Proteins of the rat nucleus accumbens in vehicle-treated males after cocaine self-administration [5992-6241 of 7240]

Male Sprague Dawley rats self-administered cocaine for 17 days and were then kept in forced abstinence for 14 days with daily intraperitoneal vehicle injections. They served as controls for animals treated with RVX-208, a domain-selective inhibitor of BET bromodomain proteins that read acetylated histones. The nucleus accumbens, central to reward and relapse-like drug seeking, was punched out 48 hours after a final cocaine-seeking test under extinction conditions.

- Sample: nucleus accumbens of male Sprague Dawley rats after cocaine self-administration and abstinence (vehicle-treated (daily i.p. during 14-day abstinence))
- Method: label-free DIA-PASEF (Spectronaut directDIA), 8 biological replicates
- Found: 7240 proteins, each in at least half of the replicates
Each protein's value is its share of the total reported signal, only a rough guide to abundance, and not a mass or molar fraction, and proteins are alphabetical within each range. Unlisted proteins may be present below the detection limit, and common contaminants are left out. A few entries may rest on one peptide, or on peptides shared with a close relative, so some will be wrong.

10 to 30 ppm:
Elongation factor 1-alpha (AABR07021465.2); glyceraldehyde-3-phosphate dehydrogenase (phosphorylating) (AABR07025010.1); ATP-binding cassette sub-family D member 2 (Abcd2); Alpha/beta hydrolase domain-containing protein 17C (Abhd17c); Activin receptor type-1B (Acvr1b); receptor protein serine/threonine kinase (Acvr1c); Acireductone dioxygenase (Adi1); Activity-dependent neuroprotector homeobox protein (Adnp); 3-alpha-hydroxysteroid dehydrogenase (Akr1c9); Aldehyde dehydrogenase family 16 member A1 (Aldh16a1); N-acetylglucosamine-6-phosphate deacetylase (Amdhd2); RNA helicase aquarius (Aqr); Rho GTPase activating protein 25 (Arhgap25); Phospholipid-transporting ATPase (Atp11a); ATPase cation transporting 13A2 (Atp13a2); Beta-2-microglobulin (B2m); Beta-1,4-galactosyltransferase (B4galt7); Bardet-Biedl syndrome 1 (Bbs1); Bardet-Biedl syndrome 5 protein homolog (Bbs5); Bardet-Biedl syndrome 9 (Bbs9); BCL11 transcription factor B (Bcl11b); Bridge-like lipid transfer protein family member 1 (Bltp1); BCL2 interacting protein 3 like (Bnip3l).
BMP/retinoic acid-inducible neural-specific protein 3 (Brinp3); B box and SPRY domain-containing protein (Bspry); Small acidic protein (C1h11orf58); Complement C1q subcomponent subunit C (C1qc); Calcium-binding protein 1 (Cabp1); Calpain-1 catalytic subunit (Capn1); Coiled-coil domain-containing protein 32 (Ccdc32); CD34 molecule (Cd34); Cell division cycle protein 27 homolog (Cdc27); Parafibromin (Cdc73); Cadherin-5 (Cdh5); Cadherin 7 (Cdh7); Centrosomal protein of 104 kDa (Cep104); Craniofacial development protein 1 (Cfdp1); Chromosome alignment maintaining phosphoprotein 1 (Champ1); CKLF-like MARVEL transmembrane domain containing 5 (Cmtm5); Conserved oligomeric Golgi complex subunit 2 (Cog2); Conserved oligomeric Golgi complex subunit 3 (Cog3); Conserved oligomeric Golgi complex subunit 6 (Cog6); Cystathionine gamma-lyase (Cth); CWF19-like protein 1 (Cwf19l1); Cytochrome P450 20A1 (Cyp20a1); Disabled homolog 1 (Dab1).
Diacylglycerol lipase-beta (Daglb); Dopamine beta-hydroxylase (Dbh); Doublecortin (Dcx); D-aspartate oxidase (Ddo); Epithelial discoidin domain-containing receptor 1 (Ddr1); DENN domain containing 4A (Dennd4a); DENN domain containing 5B (Dennd5b); Derlin (Derl2); DNA fragmentation factor subunit alpha (Dffa); Dickkopf WNT signaling pathway inhibitor 3 (Dkk3); DnaJ homolog subfamily C member 17 (Dnajc17); Docking protein 6 (Dok6); D-aminoacyl-tRNA deacylase (Dtd2); Receptor-binding cancer antigen expressed on SiSo cells (Ebag9); Extracellular matrix protein 1 (Ecm1); EGF like repeats and discoidin domains 3 (Edil3); Elongation factor 1-delta (Eef1d); Ephrin-B1 (Efnb1); Importin 11 (ENSRNOG00000062438); phosphopyruvate hydratase (ENSRNOG00000065518); Large ribosomal subunit protein uL30-like ferredoxin-like fold domain-containing protein (ENSRNOG00000067266); T-complex protein 1 subunit eta (ENSRNOG00000068574); Cytosol aminopeptidase domain-containing protein (ENSRNOG00000069260).
Ectonucleoside triphosphate diphosphohydrolase 6 (Entpd6); Bifunctional epoxide hydrolase 2 (Ephx2); Exosome complex component 10 (Exosc10); Exosome component 6 (Exosc6); Acyl-CoA 6-desaturase (Fads2); Protein FAM110B (Fam110b); Family with sequence similarity 114, member A1 (Fam114a1); Family with sequence similarity 210, member B (Fam210b); Fibroblast growth factor (Fgf13); FGGY carbohydrate kinase domain containing (Fggy); FHF complex subunit HOOK-interacting protein 1B (Fhip1b); Forkhead box protein G1 (Foxg1); pre-rRNA 2'-O-ribose RNA methyltransferase FTSJ3 (Ftsj3); L-fucose mutarotase (Fuom); Polypeptide N-acetylgalactosaminyltransferase (Galnt16); Glycine receptor subunit beta (Glrb); Golgi phosphoprotein 3-like (Golph3l); G patch domain-containing protein 4 (Gpatch4); GPN-loop GTPase 2 (Gpn2); G protein-coupled receptor 101 (Gpr101); G protein-coupled receptor 162 (Gpr162); GRAM domain containing 1B (Gramd1b); Progranulin (Grn).
General transcription factor IIF subunit 2 (Gtf2f2); Beta-glucuronidase (Gusb); Very-long-chain (3R)-3-hydroxyacyl-CoA dehydratase (Hacd2); Heparan-alpha-glucosaminide N-acetyltransferase (Hgsnat); Histamine N-methyltransferase (Hnmt); Interferon induced transmembrane protein 2 (Ifitm2); Insulin-like growth factor binding protein 7 (Igfbp7); phosphoinositide 5-phosphatase (Inpp5b); Importin 8 (Ipo8); Integrin alpha FG-GAP repeat containing 2 (Itfg2); Katanin p60 ATPase-containing subunit A1 (Katna1); Potassium channel subfamily K member 1 (Kcnk1); Potassium voltage-gated channel subfamily Q member 5 (Kcnq5); Potassium channel subfamily T member 1 (Kcnt1); ER lumen protein-retaining receptor 1 (Kdelr1); Kinesin-like protein (Kifc2); Kelch-like family member 32 (Klhl32); Histone-lysine N-methyltransferase (Kmt2a); KRIT1, ankyrin repeat containing (Krit1); Laminin subunit beta 1 (Lamb1); La-related protein 7 (Larp7); Galectin-9 (Lgals9); Lysosomal acid lipase/cholesteryl ester hydrolase (Lipa).
Leiomodin-1 (Lmod1); Lipoma-preferred partner homolog (Lpp); Leucine rich repeat containing 20 (Lrrc20); Leucine rich repeat containing 58 (Lrrc58); non-specific serine/threonine protein kinase (Lrrk2); non-specific serine/threonine protein kinase (Mast4); Metallo-beta-lactamase domain-containing protein 1 (Mblac1); Tyrosine-protein kinase Mer (Mertk); Lactadherin (Mfge8); Major facilitator superfamily domain containing 10 (Mfsd10); E3 ubiquitin-protein ligase MIB2 (Mib2); Mitochondrial dynamics protein MID51 (Mief1); Mitoguardin 1 (Miga1); Multiple inositol polyphosphate phosphatase 1 (Minpp1); Monocyte to macrophage differentiation-associated 2 (Mmd2); Matrix metallopeptidase 17 (Mmp17); Vacuolar fusion protein MON1 homolog (Mon1a); MPV17 mitochondrial inner membrane protein like (Mpv17l); Large ribosomal subunit protein uL16m (Mrpl16); Large ribosomal subunit protein uL30m (Mrpl30); Large ribosomal subunit protein bL33m (Mrpl33); Small ribosomal subunit protein bS16m (Mrps16); Metastasis associated 1 family, member 3 (Mta3).
Myotubularin (Mtm1); Mtr4 exosome RNA helicase (Mtrex); Nuclear cap-binding protein subunit 2 (Ncbp2); Nuclear receptor coactivator 2 (Ncoa2); NEDD1 gamma-tubulin ring complex targeting factor (Nedd1); non-specific serine/threonine protein kinase (Nek9); Negative elongation factor complex member A (Nelfa); Nicotinamide riboside kinase 1 (Nmrk1); Nucleophosmin/nucleoplasmin, 3 (Npm3); Prolyl 3-hydroxylase OGFOD1 (Ogfod1); Oligophrenin-1 (Ophn1); Oxysterol-binding protein (Osbpl11); ubiquitinyl hydrolase 1 (Otulin); Protein PALS1 (Pals1); Poly(A) polymerase (Papola); PCI domain-containing protein 2 (Pcid2); PDZ and LIM domain protein 1 (Pdlim1); PDZ and LIM domain protein 7 (Pdlim7); Pseudopodium-enriched atypical kinase 1 (Peak1); Platelet factor 4 (Pf4); Phagosome assembly factor 1 (Phaf1); Phosphotyrosine interaction domain containing 1 (Pid1); Type 2 phosphatidylinositol 4,5-bisphosphate 4-phosphatase (Pip4p2).
DNA-directed RNA polymerases I and III subunit RPAC1 (Polr1c); DNA-directed RNA polymerases I, II, and III subunit RPABC3 (Polr2h); Protein phosphatase 1, regulatory subunit 3G (Ppp1r3g); Protein phosphatase 1, regulatory (Inhibitor) subunit 8 (Ppp1r8); 5'-AMP-activated protein kinase subunit beta-2 (Prkab2); Serine/threonine-protein kinase D1 (Prkd1); Protein tyrosine kinase 7 (Ptk7); Tyrosine-protein phosphatase non-receptor type 1 (Ptpn1); protein-tyrosine-phosphatase (Ptprm); PWP1 homolog, endonuclein (Pwp1); PX domain-containing protein kinase-like protein (Pxk); RAF proto-oncogene serine/threonine-protein kinase (Raf1); Ral GEF with PH domain and SH3 binding motif 1 (Ralgps1); RNA guanine-7 methyltransferase activating subunit (Ramac); Rap guanine nucleotide exchange factor 1 (Rapgef1); RAS guanyl-releasing protein 1 (Rasgrp1); RALBP1 associated Eps domain containing 2 (Reps2); Zinc finger protein 622 (Retreg1); Ribonuclease T2 (Rnaset2); E3 ubiquitin-protein ligase RING2 (Rnf2); E3 ubiquitin-protein ligase BRE1B (Rnf40); Ribosomal protein S6 kinase alpha-1 (Rps6ka1); Ribosomal protein S6 kinase beta-1 (Rps6kb1).
Ras-related GTP-binding protein A (Rraga); Retinoic acid receptor RXR-beta (Rxrb); Sarcosine dehydrogenase, mitochondrial (Sardh); Sodium channel and clathrin linker 1 (Sclt1); Protein sel-1 homolog 1 (Sel1l); Semaphorin 6D (Sema6d); Plasma protease C1 inhibitor (Serping1); Sphingosine-1-phosphate lyase 1 (Sgpl1); RUN and TBC1 domain-containing protein 3 (Sgsm3); SH2 domain containing adaptor protein B (Shb); SHC-transforming protein 2 (Shc2); Mitochondrial ornithine transporter 1 (Slc25a15); Mitochondrial S-adenosylmethionine carrier protein (Slc25a26); Mitochondrial basic amino acids transporter (Slc25a29); ADP/ATP translocase (Slc25a31); Mitochondrial glutathione transporter SLC25A40 (Slc25a40); Sodium/calcium exchanger 1 (Slc8a1); Solute carrier organic anion transporter family member 1A4 (Slco1a4); Mothers against decapentaplegic homolog 1 (Smad1); Mothers against decapentaplegic homolog 2 (Smad2); Nonsense-mediated mRNA decay factor (Smg5); Sphingomyelin phosphodiesterase (Smpd1); sphingomyelin phosphodiesterase (Smpd2).
Sparc/osteonectin, cwcv and kazal like domains proteoglycan 1 (Spock1); Protein sprouty homolog 2 (Spry2); SPRY domain containing 3 (Spryd3); StAR-related lipid transfer domain containing 5 (Stard5); Signal transducer and activator of transcription (Stat6); Synaptopodin-2 (Synpo2); Synaptotagmin-4 (Syt4); TBC1 domain family, member 13 (Tbc1d13); TBC1 domain family, member 19 (Tbc1d19); T-cell activation inhibitor, mitochondrial (Tcaim); Telomere length regulation protein TEL2 homolog (Telo2); Testin (Tes); Transforming growth factor-beta-induced protein ig-h3 (Tgfbi); TLC domain containing 4 (Tlcd4); TLE family member 1, transcriptional corepressor (Tle1); TM2 domain-containing protein 2 (Tm2d2); Delta(14)-sterol reductase TM7SF2 (Tm7sf2); Transmembrane protein 132E (Tmem132e); Transmembrane protein 222 (Tmem222); Transmembrane protein 43 (Tmem43); TATA element modulatory factor 1 (Tmf1); dolichyl-phosphate-mannose--protein mannosyltransferase (Tmtc3); Tumor necrosis factor alpha-induced protein 8 (Tnfaip8).
Activated CDC42 kinase 1 (Tnk2); TOX high mobility group box family member 4 (Tox4); tRNA splicing endonuclease subunit 15 (Tsen15); Tetratricopeptide repeat domain 8 (Ttc8); Trans-Golgi network integral membrane protein TGN38 (Ttgn1); Thioredoxin-like protein (Txnl4b); Tyrosine-protein kinase receptor TYRO3 (Tyro3); Upstream binding protein 1 (Ubp1); Netrin receptor UNC5D (Unc5d); UPF2, regulator of nonsense mediated mRNA decay (Upf2); Ubiquitin carboxyl-terminal hydrolase (Usp14); Ubiquitin carboxyl-terminal hydrolase (Usp29); V-set and transmembrane domain containing 2B (Vstm2b); von Willebrand factor A domain containing 5B2 (Vwa5b2); Ribosome biogenesis protein WDR12 (Wdr12); Y-box-binding protein 3 (Ybx3); Ubiquitin thioesterase OTU1 (Yod1); Zinc finger CCCH domain-containing protein 15 (Zc3h15); Zinc finger RNA binding protein 2 (Zfr2); Zinc finger, SWIM-type containing 8 (Zswim8).